## Q91WD4 (UPF0415 protein C7orf25 homolog) in Mus musculus

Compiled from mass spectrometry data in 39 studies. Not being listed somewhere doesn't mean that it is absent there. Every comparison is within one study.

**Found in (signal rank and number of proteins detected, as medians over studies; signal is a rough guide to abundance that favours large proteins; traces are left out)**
MH22a cells [no. 2600 of 6300 (1 study)]
immortalized bone marrow-derived macrophages [no. 2300 of 5100 (1 study)]
NSC-34 cells [no. 2900 of 6300 (1 study)]
cortical astrocytes [no. 3200 of 6500 (1 study)]
heart [no. 2900 of 4800 (1 study)]
N9 microglia [no. 3400 of 6300 (1 study)]
iKras PDAC cells [no. 3300 of 5100 (1 study)]
bone marrow-derived macrophages [no. 3400 of 5100 (1 study)]
B16-F10 cells [no. 4100 of 7400 (1 study)]
midbrain [no. 3500 of 5100 (1 study)]
Hepa 1-6 cells [no. 4500 of 7800 (1 study)]
Th2 cells [no. 4400 of 7200 (1 study)]
pancreas [no. 4500 of 7400 (2 studies, 4400 to 4700)]
MIN6 cells [no. 4800 of 8300 (1 study)]
embryonic fibroblasts [no. 4600 of 7200 (2 studies, 4200 to 5000)]
liver [no. 4900 of 8300 (6 studies, 3200 to 6000)]
lymph node T cells [no. 4600 of 7000 (1 study)]
cortical neurons [no. 5000 of 7700 (2 studies, 4000 to 6000)]
kidney [no. 5900 of 11000 (1 study)]
brain [no. 6000 of 11000 (1 study)]
podocytes [no. 5100 of 7400 (1 study)]
blood progenitor cells [no. 5500 of 8300 (1 study)]
retina [no. 5300 of 7700 (1 study)]

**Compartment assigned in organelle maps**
cytoplasm [liver]

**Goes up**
primary B cells from mouse lymph nodes | activated vs naive | quantified only in Activated control (n=3)
splenic CD23+ B cells from mice, purified and stimulated in vitro | TLR9 ligand added vs none, in wild-type B cells stimulated with anti-IgM and anti-CD40 | 1.3x (n=4)
primary CD4+ T cells from mice transduced with an empty vector | CD3/CD28 activation for 48 h vs non-stimulated, empty vector | 1.5x (n=4)
CD8+ T cells from wild-type mice | CD3/CD28 stimulation for 48 h vs not stimulated, Foxk1 knockout | 2x (n=4)
mouse CCE embryonic stem cells | catalytic-mutant LSD1 (A540E/K662A) rescue vs Lsd1 knockout | 1.3x (n=4)
epiblast-like cells differentiated for 48 h from mouse J1 embryonic stem cells vs naive mouse J1 embryonic stem cells cultured in 2i/LIF | epiblast-like cells (48 h differentiation) vs naive embryonic stem cells, both wild type | 3.1x (n=3)
immortalized adult-derived mouse microglial (IMG) cells | Kdm5b knockout pool vs wild type, both with 50 mM ethanol for 24 h | 1.7x (n=3)
mouse kidney medullary (KM) cells | ethanol vs untreated, in wild-type cells | quantified only in WT EtOH (n=3)
mouse kidney medullary (KM) cells | ethanol vs untreated, in Bbs4 knockout cells | quantified only in Bbs4 KO EtOH (n=3)
liver of adult male mice | fast food-mimicking diet vs low-fat diet, both at 22 °C for 24 weeks | 4x (n=6)

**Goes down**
C2C12 mouse myotubes | T-cadherin siRNA vs control siRNA | 1.9x (n=4)
mouse embryonic fibroblasts and early iPSC colonies during reprogramming with Yamanaka factors | CYLD-deficient vs wild-type, day 3 of reprogramming | 1.7x (n=3)